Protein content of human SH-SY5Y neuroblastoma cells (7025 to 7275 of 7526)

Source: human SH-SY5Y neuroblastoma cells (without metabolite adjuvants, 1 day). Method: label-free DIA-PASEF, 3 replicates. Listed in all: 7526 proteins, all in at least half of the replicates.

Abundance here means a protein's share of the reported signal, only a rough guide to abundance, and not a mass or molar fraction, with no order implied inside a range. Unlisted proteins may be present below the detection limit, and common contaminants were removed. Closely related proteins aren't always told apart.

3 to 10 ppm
Arf-GAP with dual PH domain-containing protein 1 (ADAP1) [O75689]; Adipocyte enhancer-binding protein 1 (AEBP1) [Q8IUX7]; A-kinase anchor protein 11 (AKAP11) [Q9UKA4]; UDP-N-acetylglucosamine transferase subunit ALG14 (ALG14) [Q96F25]; Alpha-ketoglutarate-dependent dioxygenase alkB homolog 3 (ALKBH3) [Q96Q83]; Ankyrin repeat domain-containing protein 16 (ANKRD16) [Q6P6B7]; Ankyrin repeat domain-containing protein 27 (ANKRD27) [Q96NW4]; AP-5 complex subunit zeta-1 (AP5Z1) [O43299]; Adenomatous polyposis coli protein (APC) [P25054]; DNA dC->dU-editing enzyme APOBEC-3D (APOBEC3D) [Q96AK3]; Armadillo repeat-containing protein 5 (ARMC5) [Q96C12]; Cyclic AMP-dependent transcription factor ATF-6 alpha (ATF6) [P18850]; Phospholipid-transporting ATPase IH (ATP11A) [P98196]; ATR-interacting protein (ATRIP) [Q8WXE1]; Queuosine-tRNA galactosyltransferase (B3GNTL1) [Q67FW5].
Transcription regulator protein BACH2 (BACH2) [Q9BYV9]; BAR/IMD domain-containing adapter protein 2-like 1 (BAIAP2L1) [Q9UHR4]; Bromodomain adjacent to zinc finger domain protein 2B (BAZ2B) [Q9UIF8]; BBSome complex member BBS2 (BBS2) [Q9BXC9]; B-cell lymphoma/leukemia 10 (BCL10) [O95999]; BCL11 transcription factor A (BCL11A) [Q9H165]; Bcl-2-like protein 12 (BCL2L12) [Q9HB09]; Protein bicaudal C homolog 1 (BICC1) [Q9H694]; Bone morphogenetic protein receptor type-1A (BMPR1A) [P36894]; Bromodomain and PHD finger-containing protein 3 (BRPF3) [Q9ULD4]; Serine/threonine-protein kinase BRSK1 (BRSK1) [Q8TDC3]; Mitotic checkpoint serine/threonine-protein kinase BUB1 (BUB1) [O43683]; UPF0711 protein C18orf21 (C18orf21) [Q32NC0]; UPF0538 protein C2orf76 (C2orf76) [Q3KRA6]; Uncharacterized protein C3orf38 (C3orf38) [Q5JPI3].
Calcium-dependent secretion activator 2 (CADPS2) [Q86UW7]; Calcium/calmodulin-dependent protein kinase kinase 1 (CAMKK1) [Q8N5S9]; Calmodulin-lysine N-methyltransferase (CAMKMT) [Q7Z624]; Calpain-15 (CAPN15) [O75808]; Cytosolic arginine sensor for mTORC1 subunit 2 (CASTOR2) [A6NHX0]; Cell division cycle-associated protein 7 (CDCA7) [Q9BWT1]; Centromere-associated protein E (CENPE) [Q02224]; Centrosomal protein of 112 kDa (CEP112) [Q8N8E3]; Centrosomal protein of 152 kDa (CEP152) [O94986]; Centrosomal protein of 63 kDa (CEP63) [Q96MT8]; Cilia- and flagella-associated protein 418 (CFAP418) [Q96NL8]; E3 ubiquitin-protein ligase CHFR (CHFR) [Q96EP1]; Chromosome transmission fidelity protein 8 homolog (CHTF8) [P0CG13]; Cx9C motif-containing protein 4 (CMC4) [P56277]; Cap-specific mRNA (nucleoside-2'-O-)-methyltransferase 2 (CMTR2) [Q8IYT2].
Carboxy-terminal domain RNA polymerase II polypeptide A small phosphatase 1 (CTDSP1) [Q9GZU7]; Cysteine-rich and transmembrane domain-containing protein 1 (CYSTM1) [Q9H1C7]; Disheveled-associated activator of morphogenesis 1 (DAAM1) [Q9Y4D1]; DENN domain-containing protein 5B (DENND5B) [Q6ZUT9]; DET1 homolog (DET1) [Q7L5Y6]; Diacylglycerol O-acyltransferase 1 (DGAT1) [O75907]; Diacylglycerol kinase eta (DGKH) [Q86XP1]; DIS3-like exonuclease 1 (DIS3L) [Q8TF46]; Protein kintoun (DNAAF2) [Q9NVR5]; Protein downstream neighbor of Son (DONSON) [Q9NYP3]; Cytoplasmic dynein 2 intermediate chain 1 (DYNC2I1) [Q8WVS4]; Dual specificity tyrosine-phosphorylation-regulated kinase 1B (DYRK1B) [Q9Y463]; Endonuclease/exonuclease/phosphatase family domain-containing protein 1 (EEPD1) [Q7L9B9]; Very long chain fatty acid elongase 6 (ELOVL6) [Q9H5J4]; Nucleoside diphosphate phosphatase ENTPD5 (ENTPD5) [O75356].
Protein EOLA2 (EOLA2) [Q96DE9]; Epidermal growth factor receptor kinase substrate 8 (EPS8) [Q12929]; Coagulation factor XIII A chain (F13A1) [P00488]; Protein FAM124A (FAM124A) [Q86V42]; Protein FAM167A (FAM167A) [Q96KS9]; Protein FAM219A (FAM219A) [Q8IW50]; Protein FAM3A (FAM3A) [P98173]; Fanconi anemia group A protein (FANCA) [O15360]; Fatty acyl-CoA reductase 2 (FAR2) [Q96K12]; F-box DNA helicase 1 (FBH1) [Q8NFZ0]; Fibrillin-1 (FBN1) [P35555]; Fibrosin-1-like protein (FBRSL1) [Q9HCM7]; F-box/LRR-repeat protein 8 (FBXL8) [Q96CD0]; F-box only protein 4 (FBXO4) [Q9UKT5]; F-box only protein 44 (FBXO44) [Q9H4M3].
F-BAR and double SH3 domains protein 1 (FCHSD1) [Q86WN1]; L-fucose kinase (FCSK) [Q8N0W3]; Protein fem-1 homolog A (FEM1A) [Q9BSK4]; FYVE, RhoGEF and PH domain-containing protein 4 (FGD4) [Q96M96]; FHF complex subunit HOOK-interacting protein 1B (FHIP1B) [Q8N612]; Folliculin (FLCN) [Q8NFG4]; Formin-1 (FMN1) [Q68DA7]; Forkhead box protein P4 (FOXP4) [Q8IVH2]; Extracellular matrix organizing protein FRAS1 (FRAS1) [Q86XX4]; FERM domain-containing protein 5 (FRMD5) [Q7Z6J6]; FXYD domain-containing ion transport regulator 6 (FXYD6) [Q9H0Q3]; Polypeptide N-acetylgalactosaminyltransferase 14 (GALNT14) [Q96FL9]; GDP-D-glucose phosphorylase 1 (GDPGP1) [Q6ZNW5]; Glutaredoxin-2, mitochondrial (GLRX2) [Q9NS18]; Guanine nucleotide-binding protein G(I)/G(S)/G(O) subunit gamma-2 (GNG2) [P59768].
Vasculin (GPBP1) [Q86WP2]; Protein Aster-B (GRAMD1B) [Q3KR37]; Protein GREB1 (GREB1) [Q4ZG55]; Glutamate receptor ionotropic, delta-1 (GRID1) [Q9ULK0]; Transcription factor IIIA (GTF3A) [Q92664]; Gametocyte-specific factor 1 (GTSF1) [Q8WW33]; Histone H1.1 (H1-1) [Q02539]; Host cell factor 2 (HCFC2) [Q9Y5Z7]; Histone deacetylase 9 (HDAC9) [Q9UKV0]; Headcase protein homolog (HECA) [Q9UBI9]; Homocysteine-responsive endoplasmic reticulum-resident ubiquitin-like domain member 1 protein (HERPUD1) [Q15011]; Little elongation complex subunit 1 (ICE1) [Q9Y2F5]; Intraflagellar transport protein 80 homolog (IFT80) [Q9P2H3]; Insulin-like growth factor-binding protein 7 (IGFBP7) [Q16270]; Protein ILRUN (ILRUN) [Q9H6K1].
IQ calmodulin-binding motif-containing protein 1 (IQCB1) [Q15051]; Integrin alpha-6 (ITGA6) [P23229]; Integrin alpha-9 (ITGA9) [Q13797]; Centromere protein R (ITGB3BP) [Q13352]; Integrin beta-5 (ITGB5) [P18084]; Inositol-trisphosphate 3-kinase C (ITPKC) [Q96DU7]; Jerky protein homolog-like (JRKL) [Q9Y4A0]; Transcription factor Jun (JUN) [P05412]; Voltage-gated potassium channel subunit beta-2 (KCNAB2) [Q13303]; Voltage-gated inwardly rectifying potassium channel KCNH2 (KCNH2) [Q12809]; BTB/POZ domain-containing protein KCTD18 (KCTD18) [Q6PI47]; BTB/POZ domain-containing protein KCTD9 (KCTD9) [Q7L273]; Lysine-specific demethylase 6B (KDM6B) [O15054]; Kinesin-like protein KIF3C (KIF3C) [O14782]; Kelch domain-containing protein 3 (KLHDC3) [Q9BQ90].
Kelch domain-containing protein 8B (KLHDC8B) [Q8IXV7]; Kelch-like protein 12 (KLHL12) [Q53G59]; KICSTOR complex protein kaptin (KPTN) [Q9Y664]; Lysine-rich coiled-coil protein 1 (KRCC1) [Q9NPI7]; Ligand-dependent nuclear receptor corepressor-like protein (LCORL) [Q8N3X6]; Low-density lipoprotein receptor (LDLR) [P01130]; Leukocyte receptor cluster member 9 (LENG9) [Q96B70]; Galectin-7 (LGALS7) [P47929]; Protein lin-28 homolog B (LIN28B) [Q6ZN17]; Leucine-rich repeat and immunoglobulin-like domain-containing nogo receptor-interacting protein 1 (LINGO1) [Q96FE5]; Octanoyl-[acyl-carrier-protein]:protein N-octanoyltransferase LIPT2, mitochondrial (LIPT2) [A6NK58]; Lipase maturation factor 1 (LMF1) [Q96S06]; Leucine-rich repeats and immunoglobulin-like domains protein 2 (LRIG2) [O94898]; Leucine-rich repeat-containing protein 14 (LRRC14) [Q15048]; Leucine zipper putative tumor suppressor 1 (LZTS1) [Q9Y250].
Mitogen-activated protein kinase kinase kinase kinase 2 (MAP4K2) [Q12851]; MAP7 domain-containing protein 2 (MAP7D2) [Q96T17]; C-Jun-amino-terminal kinase-interacting protein 2 (MAPK8IP2) [Q13387]; Guanine nucleotide exchange factor DBS (MCF2L) [O15068]; Calcium uniporter regulatory subunit MCUb, mitochondrial (MCUB) [Q9NWR8]; Mediator of RNA polymerase II transcription subunit 31 (MED31) [Q9Y3C7]; Histidine protein methyltransferase 1 homolog (METTL18) [O95568]; Mid1-interacting protein 1 (MID1IP1) [Q9NPA3]; Mpv17-like protein 2 (MPV17L2) [Q567V2]; Maestro heat-like repeat-containing protein family member 1 (MROH1) [Q8NDA8]; Myb/SANT-like DNA-binding domain-containing protein 4 (MSANTD4) [Q8NCY6]; Myotubularin-related protein 12 (MTMR12) [Q9C0I1]; Phosphatidylinositol-3-phosphate phosphatase MTMR7 (MTMR7) [Q9Y216]; Peptide chain release factor 1, mitochondrial (MTRF1) [O75570]; Adenine DNA glycosylase (MUTYH) [Q9UIF7].
Myelin transcription factor 1 (MYT1) [Q01538]; Next to BRCA1 gene 1 protein (NBR1) [Q14596]; Neural cell adhesion molecule 2 (NCAM2) [O15394]; Bifunctional heparan sulfate N-deacetylase/N-sulfotransferase 3 (NDST3) [O95803]; Neuroepithelial cell-transforming gene 1 protein (NET1) [Q7Z628]; Nuclear factor of activated T-cells 5 (NFAT5) [O94916]; NHS-like protein 3 (NHSL3) [Q9P206]; Neuroligin-2 (NLGN2) [Q8NFZ4]; Nephrocystin-3 (NPHP3) [Q7Z494]; Nucleoside diphosphate-linked moiety X motif 6 (NUDT6) [P53370]; Oxysterol-binding protein-related protein 7 (OSBPL7) [Q9BZF2]; ATPase PAAT (PAAT) [Q9H8K7]; Paired box protein Pax-5 (PAX5) [Q02548]; Protein-L-isoaspartate O-methyltransferase domain-containing protein 2 (PCMTD2) [Q9NV79]; cGMP-dependent 3',5'-cyclic phosphodiesterase (PDE2A) [O00408].
[Pyruvate dehydrogenase [acetyl-transferring]]-phosphatase 2, mitochondrial (PDP2) [Q9P2J9]; Phosphatase and actin regulator 1 (PHACTR1) [Q9C0D0]; Phosphatase and actin regulator 2 (PHACTR2) [O75167]; PHD finger protein 19 (PHF19) [Q5T6S3]; Phosphorylase b kinase regulatory subunit alpha, liver isoform (PHKA2) [P46019]; Phosphatidylinositol 3-kinase regulatory subunit gamma (PIK3R3) [Q92569]; E3 ubiquitin-protein ligase Praja-1 (PJA1) [Q8NG27]; 1-phosphatidylinositol 4,5-bisphosphate phosphodiesterase delta-3 (PLCD3) [Q8N3E9]; Mitochondrial cardiolipin hydrolase (PLD6) [Q8N2A8]; Pleckstrin homology domain-containing family G member 2 (PLEKHG2) [Q9H7P9]; Plexin-A3 (PLXNA3) [P51805]; POC1 centriolar protein homolog A (POC1A) [Q8NBT0]; Protein O-mannosyl-transferase 2 (POMT2) [Q9UKY4]; Phosphopantothenoylcysteine decarboxylase (PPCDC) [Q96CD2]; Protein phosphatase 1D (PPM1D) [O15297].
Protein phosphatase 1 regulatory subunit 3D (PPP1R3D) [O95685]; PRELI domain containing protein 3B (PRELID3B) [Q9Y3B1]; 5'-AMP-activated protein kinase subunit gamma-2 (PRKAG2) [Q9UGJ0]; Rab-3A-interacting protein (RAB3IP) [Q96QF0]; RAD51-associated protein 1 (RAD51AP1) [Q96B01]; DNA repair and recombination protein RAD54B (RAD54B) [Q9Y620]; Retinoblastoma-like protein 2 (RBL2) [Q08999]; RNA-binding protein with multiple splicing (RBPMS) [Q93062]; Roquin-1 (RC3H1) [Q5TC82]; RCC1 and BTB domain-containing protein 1 (RCBTB1) [Q8NDN9]; Regucalcin (RGN) [Q15493]; Guanine nucleotide exchange factor subunit RIC1 (RIC1) [Q4ADV7]; Regulating synaptic membrane exocytosis protein 4 (RIMS4) [Q9H426]; E3 ubiquitin-protein ligase RNF168 (RNF168) [Q8IYW5]; Rotatin (RTTN) [Q86VV8].
SEC14-like protein 1 (SEC14L1) [Q92503]; Selenocysteine insertion sequence-binding protein 2 (SECISBP2) [Q96T21]; Sentrin-specific protease 6 (SENP6) [Q9GZR1]; Secreted frizzled-related protein 1 (SFRP1) [Q8N474]; Shugoshin 2 (SGO2) [Q562F6]; SH2 domain-containing protein 3C (SH2D3C) [Q8N5H7]; SH3 domain-containing kinase-binding protein 1 (SH3KBP1) [Q96B97]; SH3 and multiple ankyrin repeat domains protein 2 (SHANK2) [Q9UPX8]; Serine/threonine-protein kinase SIK2 (SIK2) [Q9H0K1]; Signal-induced proliferation-associated 1-like protein 2 (SIPA1L2) [Q9P2F8]; Signal-induced proliferation-associated 1-like protein 3 (SIPA1L3) [O60292]; Reduced folate transporter (SLC19A1) [P41440]; Mitochondrial S-adenosylmethionine carrier protein (SLC25A26) [Q70HW3]; Sodium-coupled neutral amino acid symporter 2 (SLC38A2) [Q96QD8]; Sodium/myo-inositol cotransporter (SLC5A3) [P53794].
Sodium/hydrogen exchanger 1 (SLC9A1) [P19634]; Small integral membrane protein 26 (SMIM26) [A0A096LP01]; Smoothelin (SMTN) [P53814]; snRNA-activating protein complex subunit 3 (SNAPC3) [Q92966]; snRNA-activating protein complex subunit 4 (SNAPC4) [Q5SXM2]; Transcription factor SOX-11 (SOX11) [P35716]; Signal peptidase complex subunit 1 (SPCS1) [Q9Y6A9]; Spindle and centriole-associated protein 1 (SPICE1) [Q8N0Z3]; Protein sprouty homolog 1 (SPRY1) [O43609]; Serine/threonine-protein kinase 33 (STK33) [Q9BYT3]; STE20-related kinase adapter protein alpha (STRADA) [Q7RTN6]; Extracellular sulfatase Sulf-2 (SULF2) [Q8IWU5]; Synaptojanin-2 (SYNJ2) [O15056]; Transcription initiation factor TFIID subunit 11 (TAF11) [Q15544]; TBC domain-containing protein kinase-like protein (TBCK) [Q8TEA7].
Transmembrane protein 131-like (TMEM131L) [A2VDJ0]; Transmembrane protein 169 (TMEM169) [Q96HH4]; Mechanosensitive cation channel TMEM63B (TMEM63B) [Q5T3F8]; Poly [ADP-ribose] polymerase tankyrase-1 (TNKS) [O95271]; E3 ubiquitin-protein ligase TRAF7 (TRAF7) [Q6Q0C0]; E3 ubiquitin-protein ligase TRIM56 (TRIM56) [Q9BRZ2]; E3 ubiquitin-protein ligase TRIM9 (TRIM9) [Q9C026]; Tetraspanin-15 (TSPAN15) [O95858]; Tetratricopeptide repeat protein 38 (TTC38) [Q5R3I4]; Tetratricopeptide repeat protein 9A (TTC9) [Q92623]; Thioredoxin-like protein 4B (TXNL4B) [Q9NX01]; E3 ubiquitin-protein ligase E3D (UBE3D) [Q7Z6J8]; Vacuole membrane protein 1 (VMP1) [Q96GC9]; Vacuolar protein sorting-associated protein 54 (VPS54) [Q9P1Q0]; WD repeat-containing protein 62 (WDR62) [O43379].
Zinc finger and BTB domain-containing protein 5 (ZBTB5) [O15062]; Zinc finger CCCH domain-containing protein 10 (ZC3H10) [Q96K80]; Palmitoyltransferase ZDHHC5 (ZDHHC5) [Q9C0B5]; Zinc finger translocation-associated protein (ZFTA) [C9JLR9]; Zinc finger matrin-type protein 3 (ZMAT3) [Q9HA38]; Zinc finger protein 446 (ZNF446) [Q9NWS9]; Zinc finger protein 608 (ZNF608) [Q9ULD9]; Zinc finger protein 627 (ZNF627) [Q7L945]; Zinc finger protein 7 (ZNF7) [P17097]; Zinc finger protein 770 (ZNF770) [Q6IQ21]; ZZ-type zinc finger-containing protein 3 (ZZZ3) [Q8IYH5].